BMP 18:2_18:2

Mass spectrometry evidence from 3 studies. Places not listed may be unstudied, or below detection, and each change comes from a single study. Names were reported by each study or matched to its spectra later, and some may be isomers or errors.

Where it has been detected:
• ear skin (Mus musculus)	1 study
• feces (Mus musculus)	1 study
• small intestine (Mus musculus)	1 study
• liver (Mus musculus)	1 study
• lung (Mus musculus)	1 study
• lung (Mus musculus with Mycobacterium tuberculosis)	1 study